ENO3, Cytosolic enolase 3 in Arabidopsis thaliana

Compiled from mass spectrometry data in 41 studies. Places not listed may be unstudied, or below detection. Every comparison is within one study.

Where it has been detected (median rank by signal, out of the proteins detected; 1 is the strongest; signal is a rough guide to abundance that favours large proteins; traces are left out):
- cell suspension culture | #880 of 4800 (1 study)
- root | #2000 of 5700 (6 studies, 1700 to 2700)
- seed | #2300 of 7800 (1 study)
- cultured cells | #1600 of 3500 (3 studies, 1000 to 3900)
- seedling | #2000 of 5000 (12 studies, middle half 1500 to 2500)
- mature pollen | #1900 of 3700 (1 study)
- leaf epidermis | #2000 of 3700 (1 study)
- shoot | #2200 of 4400 (5 studies, 2200 to 3400)
- whole plant | #2300 of 4600 (5 studies, 1900 to 5300)
- dry seed | #2000 of 2800 (1 study)
- leaf | #2100 of 3100 (4 studies, 1100 to 2200)

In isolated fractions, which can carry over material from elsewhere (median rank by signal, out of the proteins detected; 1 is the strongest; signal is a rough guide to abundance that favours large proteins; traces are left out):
- cultured cells, clathrin-coated vesicles | #200 of 3400 (1 study)
- hypocotyl, cytosol | #410 of 2900 (1 study)
- cell suspension culture, soluble fraction | #730 of 6000 (1 study)
- root, plasma membrane | #1400 of 4800 (1 study)
- seed, polysomes | #1500 of 5300 (1 study)

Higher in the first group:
- carbon starvation vs control with carbon, in atg5 knockout — Arabidopsis thaliana plants — 1.6x (n=4)
- carbon starvation vs control with carbon, in atg8 nine-gene mutant — Arabidopsis thaliana plants — 1.6x (n=4)

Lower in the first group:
- Cvi-0 vs Col-0, imbibed seeds, monosomal fraction — seeds of Arabidopsis thaliana accession Cvi-0 vs seeds of Arabidopsis thaliana accession Col-0 — 2.6x (n=3)
- 48 h white light vs 0 h (etiolated) — whole seedlings of Arabidopsis thaliana Col-0 grown 3 days in the dark — 1.5x (n=3)
- 72 h white light vs 0 h (etiolated) — whole seedlings of Arabidopsis thaliana Col-0 grown 3 days in the dark — 1.5x (n=3)
- 96 h white light vs 0 h (etiolated) — whole seedlings of Arabidopsis thaliana Col-0 grown 3 days in the dark — 1.9x (n=3)

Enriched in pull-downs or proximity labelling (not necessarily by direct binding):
- TurboID-ROP6 pull-down vs TurboID-YFP alone, both mock-treated — streptavidin pull-downs from 7-day-old Arabidopsis thaliana seedlings expressing TurboID-Venus-ROP6 vs streptavidin pull-downs from 7-day-old Arabidopsis thaliana seedlings expressing TurboID-YFP — quantified only in ROP6 mock (n=3)